**PA 33:0**

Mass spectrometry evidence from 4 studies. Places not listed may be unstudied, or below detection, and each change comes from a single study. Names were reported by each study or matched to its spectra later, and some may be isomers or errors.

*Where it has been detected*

kidney (Mus musculus): 2 studies
prostate (Homo sapiens): 1 study
blood plasma (Mus musculus): 1 study
retina (Mus musculus): 1 study
sciatic nerve (Mus musculus): 1 study
blood serum (Rattus norvegicus): 1 study

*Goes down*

db/db diabetic vs db/m control [retina of mice]: 2.4-fold (n=10)